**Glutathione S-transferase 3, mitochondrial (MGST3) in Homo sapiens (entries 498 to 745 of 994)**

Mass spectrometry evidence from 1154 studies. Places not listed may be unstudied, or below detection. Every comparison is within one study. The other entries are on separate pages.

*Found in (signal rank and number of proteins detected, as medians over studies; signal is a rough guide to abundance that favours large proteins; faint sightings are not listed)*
• HBEC3-KT cells  rank 2000 of 4600 (1 study)
• ME-1 cells  rank 2300 of 5800 (1 study)
• endometrium  rank 1900 of 4000 (1 study)
• dorsolateral prefrontal cortex  rank 1600 of 2800 (1 study)
• exocrine pancreas  rank 2300 of 5800 (2 studies, 2000 to 2600)
• OVCAR-8 cells  rank 2400 of 6000 (1 study)
• BT-20 cells  rank 2400 of 6000 (2 studies, 1700 to 3000)
• RPTEC/TERT1 cells  rank 1800 of 3300 (2 studies, 1200 to 2400)
• chronic lymphocytic leukemia cells  rank 1900 of 3800 (3 studies, 1200 to 2300)
• neural stem cells  rank 2800 of 8400 (2 studies, 2100 to 3500)
• SK-BR-3 cells  rank 2000 of 4400 (2 studies, 880 to 3200)
• Jurkat cells  rank 2400 of 5900 (8 studies, middle half 1900 to 3300)
• KG-1a cells  rank 2400 of 6000 (1 study)
• SD-1 cells  rank 2400 of 5700 (1 study)
• midbrain organoids  rank 2100 of 4400 (2 studies, 1500 to 2600)
• NCI-H2030 cells  rank 2400 of 5600 (2 studies, 870 to 3900)
• A549 cells (Homo sapiens with Severe acute respiratory syndrome coronavirus 2)  rank 2000 of 4100 (4 studies, 660 to 3100)
• cancer-associated fibroblasts  rank 2600 of 6700 (2 studies, 2100 to 3100)
• GSC456 glioblastoma stem cells  rank 2700 of 7000 (1 study)
• MEL202 R625G-DEG cells  rank 2800 of 7900 (1 study)
• N/TERT keratinocytes  rank 2200 of 4700 (1 study)
• embryonic stem cells  rank 2700 of 7200 (5 studies, 2200 to 5500)
• SK-N-SH cells (Homo sapiens with Severe acute respiratory syndrome coronavirus 2)  rank 2200 of 4600 (1 study)
• thyroid gland  rank 2100 of 4100 (2 studies, 1300 to 2900)
• iPSC-derived retinal pigment epithelium  rank 2800 of 7600 (1 study)
• OMM2.3 cells  rank 1900 of 3300 (1 study)
• HPDE cells  rank 1600 of 2500 (1 study)
• mesenchymal stem cells  rank 2300 of 5100 (4 studies, 220 to 4600)
• embryoid bodies  rank 2200 of 4700 (1 study)
• sensorimotor cortex  rank 1800 of 3200 (1 study)
• hTERT RPE-1 cells  rank 2600 of 6100 (2 studies, 2300 to 2800)
• SK-N-BE(2) cells (Homo sapiens with Human alphaherpesvirus 3)  rank 2400 of 5600 (1 study)
• HL-60 cells  rank 2400 of 5500 (2 studies, 1400 to 3400)
• aortic smooth muscle cells  rank 2400 of 5300 (1 study)
• LOUCY cells  rank 2000 of 3600 (1 study)
• middle temporal gyrus  rank 1900 of 3200 (1 study)
• brain microvascular endothelial cells  rank 2300 of 4900 (5 studies, 1100 to 2700)
• RT-112 cells  rank 1700 of 2600 (1 study)
• Patu-T cells  rank 1700 of 2800 (1 study)
• PEER cells  rank 1900 of 3400 (1 study)
• lentoid bodies  rank 3100 of 8700 (1 study)
• mitral valve  rank 1800 of 3000 (1 study)
• HSMM-C3 cells  rank 2100 of 4100 (1 study)
• HCT116 cells  rank 2500 of 5700 (26 studies, middle half 2000 to 3300)
• SK-N-SH cells  rank 1900 of 3300 (1 study)
• VM-Cub-1 cells  rank 1600 of 2400 (1 study)
• SU.86.86 cells  rank 3000 of 7900 (1 study)
• Huh7 cells  rank 2900 of 7400 (7 studies, 480 to 4400)
• Huh7 cells (Homo sapiens with SARS coronavirus)  rank 2700 of 6500 (1 study)
• Huh7 xenograft tumor (Homo sapiens with Mus musculus)  rank 2200 of 4400 (1 study)
• blood platelets  rank 1900 of 3000 (2 studies, 1300 to 2400)
• ARPE-19 cells  rank 2800 of 6600 (2 studies, 1500 to 4000)
• skin mast cells  rank 1800 of 2900 (1 study)
• fibroblastic foci  rank 1800 of 2700 (1 study)
• KYSE-270 cells  rank 3100 of 8300 (1 study)
• HEK293A cells  rank 2300 of 4400 (1 study)
• SK-N-SH cells (Homo sapiens with West Nile virus)  rank 1900 of 3200 (1 study)
• MCF-7 cells  rank 2800 of 6700 (14 studies, middle half 2500 to 4000)
• Caco-2 cells (Homo sapiens with Severe acute respiratory syndrome coronavirus 2)  rank 2500 of 5100 (4 studies, 690 to 2900)
• WPMY-1 cells  rank 1900 of 3100 (1 study)
• MDA-MB-415 cells  rank 2200 of 4000 (1 study)
• Ewing sarcoma cells  rank 3000 of 7300 (1 study)
• A375R cells  rank 2600 of 5600 (1 study)
• Huh7 cells (Homo sapiens with MERS coronavirus)  rank 2900 of 6900 (1 study)
• HK-2 cells (Homo sapiens with Severe acute respiratory syndrome coronavirus 2)  rank 2300 of 4300 (1 study)
• SK-N-SH cells (Homo sapiens with Japanese encephalitis virus)  rank 2000 of 3200 (1 study)
• epithelium overlying fibroblastic foci  rank 1800 of 2500 (1 study)
• epithelial cells  rank 1900 of 2900 (1 study)
• RERF-LC-KJ cells  rank 2000 of 3300 (1 study)
• PeTa cells  rank 2100 of 3700 (1 study)
• C-28/I2 cells  rank 2200 of 3800 (1 study)
• Panc-1 cells  rank 2900 of 6600 (5 studies, 2200 to 3700)
• teratoma  rank 2100 of 3400 (1 study)
• transplanted colon organoids  rank 2400 of 4700 (1 study)
• NIH:OVCAR-3 cells  rank 2500 of 4900 (1 study)
• TIG-3 cells  rank 2900 of 6700 (1 study)
• tumor-associated macrophages  rank 2400 of 4700 (2 studies, 930 to 4000)
• neutrophils  rank 2300 of 3900 (2 studies, 2000 to 2500)
• intrahepatic cholangiocarcinoma cell lines  rank 1900 of 2700 (1 study)
• T-REx-293 cells  rank 3000 of 7100 (2 studies, 2600 to 3500)
• PLB-985 cells  rank 2800 of 5900 (1 study)
• skull  rank 2400 of 4200 (2 studies, 1800 to 2900)
• RS4;11 cells  rank 2800 of 5800 (1 study)
• adipose tissue mast cells  rank 2000 of 3000 (1 study)
• HepAD38 cells  rank 2400 of 4400 (1 study)
• A549-hACE2 cells (Homo sapiens with Severe acute respiratory syndrome coronavirus 2)  rank 3000 of 6700 (1 study)
• HMC3 cells  rank 3300 of 8100 (2 studies, 2200 to 4400)
• cortical organoids  rank 2600 of 4900 (4 studies, 930 to 3100)
• NB4 cells  rank 2600 of 4900 (2 studies)
• regulatory T cells  rank 2000 of 3100 (1 study)
• pancreatic stellate cells  rank 2400 of 4200 (1 study)
• Hs 578T cells  rank 2800 of 5800 (1 study)
• UM-UC-3 cells  rank 2100 of 3100 (1 study)
• pelvis  rank 2700 of 5400 (1 study)
• A2780 cells  rank 3200 of 7600 (2 studies, 2400 to 4000)
• A549-hACE2 cells  rank 3100 of 6700 (1 study)
• CD4+ CAR-T cells  rank 2700 of 5100 (1 study)
• CD34+ hematopoietic stem/progenitor cells  rank 3100 of 7000 (1 study)
• A549 cells (Homo sapiens with Influenza B virus)  rank 2700 of 5300 (1 study)
• conventional CD4+ T cells  rank 2100 of 3000 (1 study)
• CD8+ CAR-T cells  rank 3000 of 6400 (1 study)
• A375 cells  rank 2900 of 6000 (9 studies, middle half 1900 to 3800)
• medulloblastoma tumor  rank 3500 of 8300 (1 study)
• mature monocyte-derived dendritic cells (Homo sapiens with human herpesvirus 1)  rank 2300 of 3800 (1 study)
• gingival fibroblasts (Homo sapiens with Human alphaherpesvirus 1)  rank 2800 of 5200 (1 study)
• right atrium  rank 2800 of 5200 (2 studies, 2100 to 3500)
• CD3+ T cells  rank 2100 of 3100 (1 study)
• MDA-MB-468 cells  rank 2900 of 5400 (4 studies, 1100 to 5700)
• cholangiocytes  rank 3400 of 7500 (1 study)
• blood  rank 2300 of 3400 (1 study)
• SNU-C5 cells (Homo sapiens with Escherichia coli)  rank 3800 of 9100 (1 study)
• Ewing sarcoma xenograft tumors (Homo sapiens with Mus musculus)  rank 3000 of 5600 (1 study)
• iPSC-derived neural cells  rank 3600 of 8300 (1 study)
• HaCaT cells (Homo sapiens with Human alphaherpesvirus 1)  rank 3000 of 5800 (1 study)
• MKL-1 cells (Homo sapiens with Merkel cell polyomavirus)  rank 2500 of 3900 (1 study)
• cultured breast cell line  rank 3300 of 6900 (1 study)
• MUTZ-3 cells  rank 2600 of 4200 (1 study)
• SUM159PT cells  rank 3100 of 6000 (4 studies, 1100 to 3500)
• U251 cells  rank 3300 of 6600 (2 studies, 1400 to 5100)
• LS180 cells  rank 4200 of 11000 (1 study)
• honeycomb cyst airway  rank 2400 of 3500 (1 study)
• LNCaP AI cells  rank 3300 of 6700 (1 study)
• Flp-In T-REx 293 cells  rank 3700 of 8300 (1 study)
• patient-derived glioblastoma cells  rank 2600 of 4100 (1 study)
• pancreatic neuroendocrine neoplasm  rank 3400 of 7000 (1 study)
• osteosarcoma cells  rank 3500 of 7100 (1 study)
• bladder cancer cell lines  rank 2900 of 4900 (1 study)
• SNU-C5 cells  rank 3800 of 8000 (1 study)
• 22Rv1 cells  rank 3200 of 5600 (6 studies, 1100 to 4100)
• ovarian clear cell carcinoma cells  rank 3400 of 6100 (1 study)
• HEL92.1.7 cells  rank 3300 of 5800 (1 study)
• SNU-423 cells  rank 3500 of 6600 (1 study)
• cervical squamous cell carcinoma cells  rank 3500 of 6300 (1 study)
• RPMI-8226 cells  rank 3500 of 6200 (2 studies, 3300 to 3700)
• HFF-1 cells (Homo sapiens with Human betaherpesvirus 5)  rank 3200 of 5100 (1 study)
• BJ-5ta cells  rank 3600 of 6400 (1 study)
• oral squamous cell carcinoma  rank 3100 of 4600 (1 study)
• vertebra bone marrow  rank 3400 of 5400 (1 study)
• BT-549 cells  rank 3900 of 7200 (2 studies, 2900 to 4800)
• Hep3B2.1-7 cells  rank 3700 of 6600 (1 study)
• PL-21 cells  rank 3500 of 5700 (1 study)
• KMS-34 cells  rank 3200 of 4700 (1 study)
• HFFF-TERT fibroblasts  rank 3500 of 5700 (1 study)
• MCF7 and T47D cells  rank 4000 of 7400 (1 study)
• IGROV1 cells  rank 3400 of 5200 (1 study)
• fibroblasts (Homo sapiens with Human betaherpesvirus 5)  rank 3900 of 6900 (1 study)
• ES-2 cells  rank 3300 of 4800 (1 study)
• iPSC-derived midbrain progenitor cells  rank 3900 of 6700 (1 study)
• CaOV3 cells  rank 3400 of 5000 (1 study)
• HFFF-TERT fibroblasts (Homo sapiens with Vaccinia virus)  rank 3700 of 5800 (1 study)
• cancer cell lines  rank 3900 of 6600 (1 study)
• EBC-1 cells  rank 4200 of 7100 (1 study)
• COR-L24 cells  rank 4600 of 8500 (1 study)
• differentiated neural progenitor cells  rank 3800 of 5900 (1 study)
• mammary xenograft tumor (Homo sapiens with Mus musculus)  rank 4500 of 8100 (1 study)
• MOLT-4 cells  rank 3900 of 6100 (1 study)
• iPSC-derived astrocytes (Homo sapiens with JC polyomavirus)  rank 4400 of 7600 (1 study)
• KBM-7 cells  rank 4400 of 7500 (1 study)
• stem cell-derived cerebral organoids  rank 3800 of 5600 (1 study)
• HFFF-TERT fibroblasts (Homo sapiens with human cytomegalovirus)  rank 4400 of 7300 (1 study)
• luminal progenitor cells  rank 3900 of 5800 (1 study)
• HAP1 cells  rank 4300 of 7000 (6 studies, 1400 to 5600)
• SET-2 cells  rank 4000 of 5900 (1 study)
• giant cell tumor of bone cells  rank 4400 of 7000 (1 study)
• MelJuSo cells  rank 4300 of 6700 (1 study)
• SKOV3-IP1 cells  rank 4200 of 6300 (1 study)
• choroid plexus organoids  rank 4200 of 6300 (1 study)
• OECM-1 cells  rank 4500 of 6700 (1 study)
• K029A cells  rank 4400 of 6600 (1 study)
• tumor  rank 4300 of 6200 (1 study)
• renal proximal tubular epithelial cells (Homo sapiens with BK polyomavirus)  rank 4500 of 6400 (1 study)
• HFFF2 cells (Homo sapiens with Human betaherpesvirus 5)  rank 4700 of 6800 (1 study)
• HFFF2 cells  rank 4600 of 6700 (1 study)
• NCI-H929 cells  rank 5300 of 8500 (1 study)
• 1BR3-hTERT cells  rank 5000 of 7400 (1 study)
• NALM-6 cells  rank 5300 of 8100 (1 study)
• HFFF-TERT fibroblasts (Homo sapiens with Human betaherpesvirus 5)  rank 5200 of 7800 (1 study)

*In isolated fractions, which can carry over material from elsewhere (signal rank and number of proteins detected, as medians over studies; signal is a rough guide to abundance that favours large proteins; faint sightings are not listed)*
• brain white matter, myelin  rank 43 of 4600 (1 study)
• Caco-2 cells, membranes  rank 47 of 2600 (1 study)
• IMR-90 cells, insoluble fraction  rank 110 of 7300 (1 study)
• HCT116 cells, mitochondria  rank 81 of 2700 (1 study)
• substantia nigra, synaptosomes  rank 74 of 1100 (1 study)
• foreskin fibroblasts, nucleus  rank 160 of 4500 (1 study)
• skeletal muscle, mitochondria-enriched fraction  rank 100 of 1100 (1 study)
• iPSC-derived cardiac fibroblast matrix, decellularized extracellular matrix  rank 230 of 5700 (1 study)
• HEK293T cells, mitochondria  rank 170 of 2800 (3 studies, 62 to 550)
• A549 cells, nucleus  rank 130 of 1500 (1 study)
• neuroblastoma xenograft, plasma membrane  rank 220 of 4300 (1 study)
• kidney tubulointerstitium, cellular fraction  rank 150 of 2000 (1 study)
• U2OS cells, chromatin  rank 190 of 3100 (1 study)
• HT-1197 cells, amyloid fraction  rank 140 of 1500 (1 study)
• cerebral cortex, sarkosyl-insoluble fraction  rank 170 of 1800 (1 study)
• angular gyrus, Sarkosyl-soluble fraction  rank 250 of 4000 (1 study)
• IMR-5 cells, plasma membrane  rank 270 of 4500 (1 study)
• myeloma plasma cells, cell surface  rank 180 of 2000 (1 study)
• SK-N-AS cells, plasma membrane  rank 270 of 4400 (1 study)
• fibroblasts, mitochondria-enriched membranes  rank 230 of 3100 (1 study)
• glomerulus, cellular fraction  rank 210 of 2300 (1 study)
• PNT2 cells, membranes  rank 260 of 3000 (1 study)
• adipocytes, mitochondria  rank 230 of 2000 (1 study)
• dermal fibroblasts, extracellular matrix  rank 200 of 1400 (1 study)
• cerebral cortex, insoluble fraction  rank 180 of 1200 (1 study)
• SH-SY5Y cells, plasma membrane  rank 370 of 4600 (1 study)
• cerebral cortex, microvessels  rank 420 of 6100 (1 study)
• U2OS cells, mitochondrial membranes  rank 330 of 3600 (1 study)
• SK-N-BE(2)-C cells, plasma membrane  rank 390 of 4900 (1 study)
• substantia nigra, neuromelanin granules  rank 240 of 1800 (1 study)
• fetal cortex cerebroids, insoluble extracellular matrix fraction  rank 280 of 2500 (1 study)
• IMR-90 cells, soluble fraction  rank 480 of 7100 (1 study)
• brain, extracellular matrix  rank 210 of 1200 (1 study)
• Kelly cells, plasma membrane  rank 350 of 3400 (1 study)
• SK-BR-3 cells, membranes  rank 310 of 2500 (1 study)
• induced pluripotent stem cells, mitochondria-enriched membranes  rank 360 of 3300 (1 study)
• adipocytes, extracellular vesicles  rank 190 of 920 (1 study)
• middle frontal gyrus, membranes  rank 260 of 1700 (1 study)
• pancreatic cancer cell lines, nucleus  rank 340 of 2800 (1 study)
• U2OS cells, nucleus  rank 250 of 1600 (1 study)
• angular gyrus, sarkosyl-insoluble fraction  rank 560 of 7500 (1 study)
• engineered vascular tissue, ECM-enriched extract (guanidine)  rank 580 of 7800 (1 study)
• SH-SY5Y cells, mitochondria  rank 360 of 3000 (1 study)
• RT4 cells, amyloid fraction  rank 250 of 1300 (1 study)
• U2OS cells, mitochondria-enriched membranes  rank 440 of 3900 (1 study)
• 16HBE14o- cells, microvesicles  rank 440 of 3800 (1 study)
• glomerulus, extracellular matrix-enriched fraction  rank 230 of 1100 (1 study)
• T47D cells, mitochondria  rank 330 of 2100 (1 study)
• HCT116 cells, nucleus  rank 500 of 4700 (1 study)
• MCF-12F cells, mitochondria  rank 350 of 2100 (1 study)
• kidney tubulointerstitium, extracellular matrix-enriched fraction  rank 310 of 1500 (1 study)
• lung, extracellular vesicles  rank 340 of 1800 (1 study)
• lung, soluble fraction  rank 400 of 2300 (1 study)
• MDA-MB-231 cells, mitochondria  rank 400 of 2100 (1 study)
• NB-EBC1 cells, plasma membrane  rank 650 of 5000 (1 study)
• engineered vascular tissue, soluble extract  rank 830 of 8100 (1 study)
• NCI-H358 tumoroids, extracellular matrix extract  rank 470 of 2500 (1 study)
• NBL-S cells, plasma membrane  rank 670 of 4800 (1 study)
• skin, amyloid fibril extract  rank 420 of 1900 (1 study)
• A549 cells, early endosomes (Homo sapiens with Influenza A virus)  rank 870 of 7400 (1 study)
• foreskin fibroblasts, cytoplasm  rank 780 of 5900 (1 study)
• lung adenocarcinoma cell lines, membranes  rank 480 of 2200 (1 study)
• lung, insoluble fraction  rank 390 of 1400 (1 study)
• HEK293F cells, nucleus  rank 760 of 5100 (1 study)
• PANC-1 cells, cell surface  rank 400 of 1400 (1 study)
• NGP cells, plasma membrane  rank 860 of 5500 (1 study)
• virions (Human betaherpesvirus 5 with Homo sapiens)  rank 580 of 2300 (2 studies, 450 to 710)
• BEAS-2B cells, nucleus  rank 740 of 3600 (1 study)
• BEAS-2B cells, cytoplasm  rank 770 of 3800 (1 study)
• ARPE-19 cells, late endosomes  rank 650 of 2400 (1 study)
• cerebral cortex, synaptoneurosomes  rank 990 of 5400 (1 study)